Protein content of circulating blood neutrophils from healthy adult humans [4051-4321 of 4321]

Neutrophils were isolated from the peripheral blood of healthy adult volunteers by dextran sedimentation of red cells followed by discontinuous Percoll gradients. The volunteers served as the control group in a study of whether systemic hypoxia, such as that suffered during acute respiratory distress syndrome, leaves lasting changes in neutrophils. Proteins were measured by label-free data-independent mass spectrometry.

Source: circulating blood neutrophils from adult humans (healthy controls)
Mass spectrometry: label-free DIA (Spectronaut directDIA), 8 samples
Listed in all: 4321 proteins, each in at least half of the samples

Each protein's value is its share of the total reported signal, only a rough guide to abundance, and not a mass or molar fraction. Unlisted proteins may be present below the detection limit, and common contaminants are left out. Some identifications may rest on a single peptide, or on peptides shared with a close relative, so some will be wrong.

symbol,accession,abundance (ppm),seen in
AMBP,P02760,0.22,8/8
STRADA,Q7RTN6,0.22,8/8
PRMT2,P55345,0.22,8/8
ORC3,Q9UBD5,0.22,7/8
PLG,P00747,0.22,8/8
MYO1C,O00159,0.22,8/8
STX18,Q9P2W9,0.21,8/8
UPF3B,Q9BZI7,0.21,7/8
RPS6KB2,Q9UBS0,0.21,8/8
LIN9,Q5TKA1,0.21,7/8
PRNP,P04156,0.21,8/8
ORC2,Q13416,0.21,8/8
IGHM,P01871,0.21,7/8
MED15,Q96RN5,0.21,8/8
RRP8,O43159,0.2,8/8
CDK14/CDK16,O94921,0.2,8/8
AGPAT3,Q9NRZ7,0.2,8/8
RILPL2,Q969X0,0.2,8/8
XPO5,Q9HAV4,0.2,8/8
TRMT61A,Q96FX7,0.2,8/8
ZBTB47/ZNF652,Q9UFB7,0.2,8/8
FCHSD1,Q86WN1,0.2,8/8
BRIX1,Q8TDN6,0.2,8/8
ALG12,Q9BV10,0.2,8/8
FNDC3A,Q9Y2H6,0.2,8/8
H2BC21,Q16778,0.19,8/8
FOXO3,O43524,0.19,8/8
RRM1,P23921,0.19,4/8
RSF1,Q96T23,0.19,8/8
KIN,O60870,0.19,8/8
DEPDC5,O75140,0.19,8/8
UROD,P06132,0.19,8/8
COG2,Q14746,0.19,8/8
DCP1A,Q9NPI6,0.19,8/8
GIGYF2,Q6Y7W6,0.19,8/8
UVRAG,Q9P2Y5,0.19,8/8
RETSAT,Q6NUM9,0.19,7/8
HLA-DRB1/HLA-DPB1,P01911,0.18,6/8
GXYLT1,Q4G148,0.18,8/8
DHX8,Q14562,0.18,8/8
ATXN2L,Q8WWM7,0.18,8/8
CNNM3,Q8NE01,0.18,8/8
MED20,Q9H944,0.18,8/8
ENOSF1,Q7L5Y1,0.18,7/8
ARID3B,Q8IVW6,0.18,8/8
ACSF2,Q96CM8,0.18,8/8
PPCDC,Q96CD2,0.18,8/8
VPS50,Q96JG6,0.18,8/8
PKP1,Q13835,0.18,8/8
PARVB,Q9HBI1,0.18,6/8
ORC4,O43929,0.18,8/8
IDI1,Q13907,0.18,7/8
B3GLCT,Q6Y288,0.18,8/8
SERPING1,P05155,0.18,7/8
DCAF11,Q8TEB1,0.18,8/8
NINL,Q9Y2I6,0.18,8/8
SYAP1,Q96A49,0.18,8/8
CSF3R,Q99062,0.17,8/8
BNIP3L/BNIP3,O60238,0.17,8/8
ABHD11,Q8NFV4,0.17,8/8
NSMCE3,Q96MG7,0.17,8/8
DSN1,Q9H410,0.17,8/8
AKAP8,O43823,0.17,8/8
BCS1L,Q9Y276,0.17,8/8
ZNF276,Q8N554,0.17,8/8
TMF1,P82094,0.17,5/8
TSEN34,Q9BSV6,0.17,8/8
GPR141,Q7Z602,0.17,7/8
PSMG1,O95456,0.17,8/8
ZNFX1,Q9P2E3,0.17,8/8
RAPGEF1,Q13905,0.16,8/8
DNAJC1,Q96KC8,0.16,8/8
SARS2,Q9NP81,0.16,8/8
CFDP1,Q9UEE9,0.16,6/8
HAT1,O14929,0.16,8/8
ALG6,Q9Y672,0.16,6/8
ARID2,Q68CP9,0.16,8/8
BANP,Q8N9N5,0.16,8/8
PHF14,O94880,0.16,8/8
PI4K2A,Q9BTU6,0.16,8/8
C1orf174,Q8IYL3,0.16,8/8
STEAP3,Q658P3,0.16,7/8
KDM4B,O94953,0.16,8/8
ASPSCR1,Q9BZE9,0.15,8/8
ANAPC1,Q9H1A4,0.15,8/8
SPEN,Q96T58,0.15,8/8
INTS15,Q96N11,0.15,8/8
RAB34,Q9BZG1,0.15,8/8
EIF2B2,P49770,0.15,7/8
HELZ2,Q9BYK8,0.15,8/8
FTO,Q9C0B1,0.15,8/8
HDAC3,O15379,0.15,8/8
GSTT1,P30711,0.15,7/8
MAP4K1,Q92918,0.15,8/8
PTPMT1,Q8WUK0,0.15,8/8
PPP1R10,Q96QC0,0.15,8/8
FOXRED1,Q96CU9,0.15,8/8
LZTFL1,Q9NQ48,0.15,6/8
TRAF1,Q13077,0.15,8/8
DIP2A,Q14689,0.15,8/8
NBR1,Q14596,0.15,8/8
PHF3,Q92576,0.14,8/8
TMEM160,Q9NX00,0.14,8/8
AP4S1,Q9Y587,0.14,8/8
YTHDC1,Q96MU7,0.14,8/8
MAP3K8,P41279,0.14,8/8
ORAI1,Q96D31,0.14,8/8
ARFRP1,Q13795,0.14,8/8
FGB,P02675,0.14,8/8
TSC1,Q92574,0.14,8/8
MYL4,P12829,0.14,6/8
YEATS4,O95619,0.14,6/8
CCDC97,Q96F63,0.14,7/8
TSPAN2,O60636,0.14,8/8
COMMD8,Q9NX08,0.14,8/8
RICTOR,Q6R327,0.14,8/8
MSH6,P52701,0.14,8/8
TTYH3,Q9C0H2,0.13,8/8
CWC15,Q9P013,0.13,8/8
FAM50A,Q14320,0.13,8/8
SMC6,Q96SB8,0.13,8/8
ZFYVE27,Q5T4F4,0.13,8/8
CFH,P08603,0.13,7/8
ZER1,Q7Z7L7,0.13,7/8
RALGPS2,Q86X27,0.13,8/8
WDR59,Q6PJI9,0.13,8/8
IRF2BP2,Q7Z5L9,0.13,8/8
EXOSC1,Q9Y3B2,0.13,8/8
ADCY7,P51828,0.13,8/8
UBN1,Q9NPG3,0.13,8/8
ISOC2,Q96AB3,0.12,8/8
NCAPD2,Q15021,0.12,8/8
CAPN3,P20807,0.12,7/8
SERPINB11,Q96P15,0.12,8/8
GOLGA4,Q13439,0.12,7/8
RSAD2,Q8WXG1,0.12,6/8
EIF1B,O60739,0.12,6/8
BLTP2,Q14667,0.12,8/8
E2F3,O00716,0.12,8/8
TOMM40L,Q969M1,0.12,6/8
IGFBP7,Q16270,0.11,8/8
FAM53C,Q9NYF3,0.11,8/8
RRAGD,Q9NQL2,0.11,8/8
ECE1,P42892,0.11,8/8
CYB5R2,Q6BCY4,0.11,6/8
ZC3H13,Q5T200,0.11,8/8
MFSD9,Q8NBP5,0.1,8/8
MED4,Q9NPJ6,0.1,8/8
AP4B1,Q9Y6B7,0.1,7/8
TMEM154,Q6P9G4,0.1,7/8
SCAF1,Q9H7N4,0.1,5/8
BSDC1,Q9NW68,0.1,8/8
AREL1,O15033,0.1,8/8
RBM23,Q86U06,0.1,8/8
EXOSC3,Q9NQT5,0.1,7/8
NT5DC3,Q86UY8,0.1,7/8
FOCAD,Q5VW36,0.099,8/8
HPX,P02790,0.098,8/8
GNPNAT1,Q96EK6,0.095,8/8
FYTTD1,Q96QD9,0.094,8/8
TMEM41B,Q5BJD5,0.093,8/8
RBL2,Q08999,0.092,8/8
APH1A,Q96BI3,0.092,8/8
EPC1,Q9H2F5,0.092,8/8
MAN2A1,Q16706,0.091,8/8
LIN7A/LIN7C,O14910,0.091,7/8
PMPCA,Q10713,0.09,7/8
C8orf82,Q6P1X6,0.09,8/8
WDR47,O94967,0.087,7/8
SENP8,Q96LD8,0.087,7/8
A2M,P01023,0.085,8/8
CPEB4,Q17RY0,0.085,7/8
CEACAM4,O75871,0.084,8/8
LYAR,Q9NX58,0.083,7/8
ACACA,Q13085,0.083,8/8
GID8,Q9NWU2,0.083,7/8
BECN1,Q14457,0.082,8/8
CHM,P24386,0.081,8/8
MTFR1L,Q9H019,0.081,8/8
TERF1,P54274,0.08,8/8
HMBS,P08397,0.08,8/8
TNFSF13B,Q9Y275,0.079,8/8
ANKRD27,Q96NW4,0.078,4/8
LRRC75A,Q8NAA5,0.078,8/8
PCCB,P05166,0.078,8/8
NINJ1,Q92982,0.077,8/8
CCN3,P48745,0.077,8/8
SLC25A17,O43808,0.076,8/8
HEATR5A,Q86XA9,0.075,8/8
SMUG1,Q53HV7,0.074,8/8
ANAPC4,Q9UJX5,0.073,8/8
DTD1,Q8TEA8,0.072,8/8
NR2C2AP,Q86WQ0,0.071,5/8
TMEM38B,Q9NVV0,0.071,8/8
PROK2,Q9HC23,0.071,6/8
MED24,O75448,0.07,8/8
SMG7,Q92540,0.07,8/8
KMT2D,O14686,0.07,8/8
SLC22A4,Q9H015,0.07,8/8
RRP12,Q5JTH9,0.069,8/8
THAP12,O43422,0.068,8/8
CEP120,Q8N960,0.068,8/8
CLK3,P49761,0.068,8/8
ATRX,P46100,0.068,8/8
PTER,Q96BW5,0.067,4/8
CASP7,P55210,0.066,8/8
COQ5,Q5HYK3,0.066,5/8
ABCA1/ABCA7,O95477,0.064,7/8
GNA15,P30679,0.062,6/8
ATP7A,Q04656,0.062,8/8
USB1,Q9BQ65,0.062,5/8
MINDY2,Q8NBR6,0.06,6/8
ATXN10,Q9UBB4,0.059,8/8
CYP4F8,P98187,0.058,4/8
ARIH2,O95376,0.058,7/8
RARS2,Q5T160,0.058,8/8
SCYL3,Q8IZE3,0.057,7/8
STK3,Q13188,0.056,8/8
SLC48A1,Q6P1K1,0.055,8/8
MRPL49,Q13405,0.054,8/8
SEPTIN1,Q8WYJ6,0.054,8/8
ZDHHC20,Q5W0Z9,0.053,7/8
CLCC1,Q96S66,0.053,8/8
CHST12,Q9NRB3,0.052,7/8
IPO8,O15397,0.051,8/8
TUBB8,Q3ZCM7,0.05,7/8
HMGXB4,Q9UGU5,0.05,8/8
DBT,P11182,0.05,6/8
CEP250,Q9BV73,0.049,7/8
WASH6P,Q9NQA3,0.049,6/8
TAFAZZIN,Q16635,0.048,8/8
AKR1C3,P42330,0.047,8/8
PM20D2,Q8IYS1,0.047,8/8
CELF1,Q92879,0.045,6/8
LGALS7,P47929,0.045,7/8
CDC23,Q9UJX2,0.044,7/8
AFDN,P55196,0.044,8/8
PTMS,P20962,0.043,8/8
TAF5,Q15542,0.043,6/8
EIF2AK4,Q9P2K8,0.042,8/8
SLC39A7,Q92504,0.042,8/8
P3H1,Q32P28,0.042,8/8
LPIN2,Q92539,0.041,4/8
ALPK1,Q96QP1,0.039,6/8
PRRC2A,P48634,0.039,6/8
SGF29,Q96ES7,0.038,8/8
PGPEP1,Q9NXJ5,0.036,8/8
CFB,P00751,0.036,7/8
RHBDF2,Q6PJF5,0.035,8/8
SCLY,Q96I15,0.034,7/8
MRPL46,Q9H2W6,0.034,4/8
CERS6,Q6ZMG9,0.032,8/8
POF1B,Q8WVV4,0.031,4/8
GTF2H4,Q92759,0.03,6/8
ZFP36L1,Q07352,0.03,5/8
GOSR2,O14653,0.028,6/8
SMC5,Q8IY18,0.025,8/8
TARBP1,Q13395,0.023,5/8
CAVIN2,O95810,0.022,4/8
SZT2,Q5T011,0.019,7/8
HINT2,Q9BX68,0.018,7/8
UAP1,Q16222,0.015,5/8
IRAK1,P51617,0.012,6/8
CA1,P00915,0.011,4/8
NCOA2,Q15596,0.0096,5/8
IFIT5,Q13325,0.0091,4/8
ADAM19,Q9H013,0.0078,4/8
TMEM128,Q5BJH2,0.0068,4/8
PXMP2,Q9NR77,0.005,4/8
BSCL2,Q96G97,0.0044,4/8
NUAK2,Q9H093,0.0044,4/8